# RPL35A ribosomal protein L35a in Equus caballus

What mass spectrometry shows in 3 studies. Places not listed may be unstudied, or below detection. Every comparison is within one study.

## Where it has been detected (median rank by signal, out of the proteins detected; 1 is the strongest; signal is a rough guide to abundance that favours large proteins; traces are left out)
- right ventricle — no. 740 of 4600 (1 study)
- right atrium — no. 780 of 4800 (1 study)
- left atrium — no. 760 of 4500 (1 study)
- left ventricle — no. 820 of 4500 (1 study)
- yolk sac fluid — no. 400 of 660 (1 study)
- dental pulp — no. 500 of 880 (1 study)